**Chaetomium thermophilum Glutamine synthetase (CTHT_0003770)**

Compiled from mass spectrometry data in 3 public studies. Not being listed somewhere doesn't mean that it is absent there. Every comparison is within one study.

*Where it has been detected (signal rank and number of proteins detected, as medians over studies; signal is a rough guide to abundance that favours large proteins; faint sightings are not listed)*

cultured cells  rank 640 of 5000 (1 study)
mycelium  rank 810 of 3700 (1 study)

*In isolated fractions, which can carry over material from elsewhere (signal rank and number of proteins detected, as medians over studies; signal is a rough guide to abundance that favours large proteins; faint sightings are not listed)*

cultured cells, high-molecular-weight SEC fractions  rank 670 of 3000 (1 study)